**AMBRA1-FLAG interaction partners in untreated human CHLA-06 atypical teratoid rhabdoid tumor cells**

FLAG-tagged AMBRA1 was immunopurified from CHLA-06 cells, a line derived from an atypical teratoid rhabdoid tumour, and compared with FLAG-only pull-downs. AMBRA1 recruits substrates such as D-type cyclins to the CUL4–DDB1 ubiquitin ligase for degradation.

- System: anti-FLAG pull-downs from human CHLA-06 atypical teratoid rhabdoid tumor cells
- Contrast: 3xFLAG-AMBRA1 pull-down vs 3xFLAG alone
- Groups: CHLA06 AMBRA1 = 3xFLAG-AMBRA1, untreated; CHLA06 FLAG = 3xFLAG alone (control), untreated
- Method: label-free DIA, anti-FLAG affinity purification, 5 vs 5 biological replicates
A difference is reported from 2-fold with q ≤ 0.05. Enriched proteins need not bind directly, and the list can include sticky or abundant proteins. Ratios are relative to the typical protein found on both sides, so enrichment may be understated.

Of 2320 proteins tested, 54 were enriched.

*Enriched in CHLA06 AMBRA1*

| gene | name | fold | same direction in |
| --- | --- | --- | --- |
| AMBRA1 | Activating molecule in BECN1-regulated autophagy protein 1 | 650× | 5/5 |
| DDB1 | DNA damage-binding protein 1 | 65× | 5/5 |
| NEK9 | Serine/threonine-protein kinase Nek9 | 44× | 5/5 |
| HSPD1 | 60 kDa heat shock protein, mitochondrial | 21× | 5/5 |
| BAG2 | BAG family molecular chaperone regulator 2 | 19× | 5/5 |
| FAM83H | Protein FAM83H | 16× | 5/5 |
| ELOB | Elongin-B | 7.8× | 5/5 |
| ELOC | Elongin-C | 7.7× | 5/5 |
| ISG15 | Ubiquitin-like protein ISG15 | 6.7× | 5/5 |
| COPS6 | COP9 signalosome complex subunit 6 | 5.9× | 5/5 |
| MAGED1 | Melanoma-associated antigen D1 | 5.1× | 5/5 |
| TPP1 | Tripeptidyl-peptidase 1 | 4.3× | 5/5 |
| CTSB | Cathepsin B | 3.9× | 5/5 |
| GALC | Galactocerebrosidase | 3.7× | 5/5 |
| DNAJA3 | DnaJ homolog subfamily A member 3, mitochondrial | 3.7× | 5/5 |
| ECHDC1 | Ethylmalonyl-CoA decarboxylase | 3.7× | 5/5 |
| SEC16A | Protein transport protein Sec16A | 3.6× | 5/5 |
| DYNLL1/DYNLL2 | Dynein light chain 1, cytoplasmic | 3.5× | 5/5 |
| TFB2M | Dimethyladenosine transferase 2, mitochondrial | 3.1× | 5/5 |
| CTSL | Procathepsin L | 3.1× | 5/5 |
| SDF4 | 45 kDa calcium-binding protein | 3× | 5/5 |
| GNS | N-acetylglucosamine-6-sulfatase | 2.9× | 5/5 |
| SACM1L | Phosphatidylinositol-3-phosphatase SAC1 | 2.9× | 5/5 |
| SPTLC1 | Serine palmitoyltransferase 1 | 2.8× | 5/5 |
| SLC25A13 | Electrogenic aspartate/glutamate antiporter SLC25A13, mitochondrial | 2.7× | 5/5 |
| PLBD2 | Putative phospholipase B-like 2 | 2.7× | 5/5 |
| HSPA8 | Heat shock cognate 71 kDa protein | 2.7× | 5/5 |
| HSPA13 | Heat shock 70 kDa protein 13 | 2.7× | 5/5 |
| CAD | Multifunctional protein CAD | 2.7× | 5/5 |
| MCCC2 | Methylcrotonoyl-CoA carboxylase beta chain, mitochondrial | 2.5× | 5/5 |
| CSNK1A1 | Casein kinase I isoform alpha | 2.4× | 5/5 |
| HIGD1A | HIG1 domain family member 1A, mitochondrial | 2.4× | 5/5 |
| DNAJA2 | DnaJ homolog subfamily A member 2 | 2.3× | 5/5 |
| NDUFA5 | NADH dehydrogenase [ubiquinone] 1 alpha subcomplex subunit 5 | 2.3× | 5/5 |
| KIAA1217 | Sickle tail protein homolog | 2.2× | 5/5 |
| EMD | Emerin | 2.2× | 5/5 |
| SLC25A11 | Mitochondrial 2-oxoglutarate/malate carrier protein | 2.2× | 5/5 |
| NDUFS3 | NADH dehydrogenase [ubiquinone] iron-sulfur protein 3, mitochondrial | 2.2× | 5/5 |
| HSPA6 | Heat shock 70 kDa protein 6 | 2.2× | 5/5 |
| DLST | Dihydrolipoyllysine-residue succinyltransferase component of 2-oxoglutarate dehydrogenase complex, mitochondrial | 2.1× | 5/5 |
| GRPEL1 | GrpE protein homolog 1, mitochondrial | 2.1× | 5/5 |
| SLC25A12 | Electrogenic aspartate/glutamate antiporter SLC25A12, mitochondrial | 2.1× | 5/5 |
| UQCRC2 | Cytochrome b-c1 complex subunit 2, mitochondrial | 2.1× | 5/5 |
| UBR4 | E3 ubiquitin-protein ligase UBR4 | 2.1× | 5/5 |
| ATP5F1C | ATP synthase F(1) complex subunit gamma, mitochondrial | 2× | 5/5 |

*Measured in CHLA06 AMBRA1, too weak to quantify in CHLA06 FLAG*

| gene name | protein | replicates detected |
| --- | --- | --- |
| TERF2IP | Telomeric repeat-binding factor 2-interacting protein 1 | 4/5 |
| DYNLL2 | Dynein light chain 2, cytoplasmic | 4/5 |
| PITPNM1 | Membrane-associated phosphatidylinositol transfer protein 1 | 5/5 |
| STUB1 | E3 ubiquitin-protein ligase CHIP | 5/5 |
| COPS4 | COP9 signalosome complex subunit 4 | 5/5 |
| CTSA | Lysosomal protective protein | 5/5 |
| CUL4B | Cullin-4B | 5/5 |
| IARS2 | Isoleucine--tRNA ligase, mitochondrial | 5/5 |
| TSG101 | Tumor susceptibility gene 101 protein | 4/5 |

DDB1 is the most enriched partner after the bait, NEK9 and elongin B/C are enriched, and CUL4B was detected only with AMBRA1. Several lysosomal hydrolases are modestly enriched (TPP1, CTSB, GALC, CTSL), and CTSA was detected only with the bait. These may reflect nonspecific binding rather than direct interaction.